Paracoccidioides brasiliensis VPS10 – Vacuolar protein sorting/targeting protein 10

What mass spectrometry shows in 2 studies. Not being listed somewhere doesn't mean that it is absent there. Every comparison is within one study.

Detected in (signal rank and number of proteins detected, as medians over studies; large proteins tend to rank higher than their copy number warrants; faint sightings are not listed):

• yeast cells; #670 of 1200 (1 study)
• cultured cells; #1000 of 1800 (1 study)

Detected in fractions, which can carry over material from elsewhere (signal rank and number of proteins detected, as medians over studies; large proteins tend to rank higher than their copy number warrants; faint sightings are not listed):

• cultured cells, extracellular vesicles; #130 of 660 (1 study)